Atp8b2 – Phospholipid-transporting ATPase in Rattus norvegicus [D4A509]

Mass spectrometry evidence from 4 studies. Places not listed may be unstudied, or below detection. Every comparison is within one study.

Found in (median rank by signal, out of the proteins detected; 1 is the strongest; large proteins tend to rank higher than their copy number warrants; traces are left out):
- neurointermediate lobe of pituitary: rank 1700 of 7800 (1 study)
- bone marrow mesenchymal stromal cells: rank 4900 of 7300 (1 study)

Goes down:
- membrane-enriched fraction of rat L6 myoblast cell line differentiated into myotubes | 1 day of differentiation vs undifferentiated myoblasts | 1.3× (n=3)
- membrane-enriched fraction of rat L6 myoblast cell line differentiated into myotubes | 3 days of differentiation vs undifferentiated myoblasts | 1.8× (n=3)
- membrane-enriched fraction of rat L6 myoblast cell line differentiated into myotubes | 7-day myotubes vs undifferentiated myoblasts | 2.4× (n=3)

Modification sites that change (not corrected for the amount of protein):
- S493 and/or T501 phosphorylation (D4A509): differentiated rat L6 myotubes | hyperosmotic stress vs untreated | 1.8× higher (n=3)